# RHTO_01470, Peroxisomal dehydratase, Rhodotorula toruloides

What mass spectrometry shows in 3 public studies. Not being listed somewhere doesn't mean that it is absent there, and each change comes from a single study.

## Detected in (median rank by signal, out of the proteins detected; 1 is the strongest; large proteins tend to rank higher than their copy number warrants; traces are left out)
cultured cells [#460 of 2800 (3 studies, 240 to 1300)]

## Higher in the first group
Rhodotorula toruloides CBS 14 cells grown in batch bioreactor cultures under nitrogen limitation | xylose vs glucose as sole carbon source | 1.8x (n=3)

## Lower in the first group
Rhodotorula toruloides cells grown on xylose in batch bioreactors | adapted strain with 20 mmol/L H2O2 (171 h) vs parental strain without H2O2 (168 h), both in late stationary phase | 1.8x (n=3)